Title: TCDM_14496 (Bromo domain-containing protein), Trypanosoma cruzi [V5BPW0]

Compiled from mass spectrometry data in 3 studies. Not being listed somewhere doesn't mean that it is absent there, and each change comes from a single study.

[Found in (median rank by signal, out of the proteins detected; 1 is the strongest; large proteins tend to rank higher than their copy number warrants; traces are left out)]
- cultured cells (Trypanosoma cruzi with Rattus norvegicus); #420 of 3100 (1 study)
- cultured cells; #680 of 3200 (3 studies, 480 to 760)

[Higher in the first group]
- Trypanosoma cruzi Sylvio X10 amastigotes purified from infected H9-C2 cardiomyocyte cultures vs Trypanosoma cruzi Sylvio X10 epimastigotes from axenic culture | amastigotes vs epimastigotes | 1.9× (n=4)

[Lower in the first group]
- Trypanosoma cruzi Sylvio X10 cell culture-derived trypomastigotes from infected H9-C2 cardiomyocyte cultures vs Trypanosoma cruzi Sylvio X10 epimastigotes from axenic culture | cell-derived trypomastigotes vs epimastigotes | 1.5× (n=4)